## LOC103625791, 40S ribosomal protein S2-1 in Zea mays

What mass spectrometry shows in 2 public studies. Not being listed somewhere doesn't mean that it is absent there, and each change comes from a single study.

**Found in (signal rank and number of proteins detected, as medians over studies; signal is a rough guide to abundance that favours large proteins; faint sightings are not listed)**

leaf; no. 730 of 1700 (1 study)

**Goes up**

leaves of drought-tolerant popcorn inbred line L71 (Zea mays var. everta); water stress vs well-watered: 1.9× (n=3)
leaves of popcorn maize seedlings of the osmotic-tolerant inbred line 1824-2; PEG osmotic stress vs control in tolerant line: 15× (n=3)
leaves of popcorn maize seedlings of the osmotic-sensitive inbred line 1877-3; PEG osmotic stress vs control in sensitive line: quantified only in Sensitive PEG (n=3)
roots of popcorn maize seedlings of the osmotic-sensitive inbred line 1877-3; PEG osmotic stress vs control in sensitive line: quantified only in Sensitive PEG (n=3)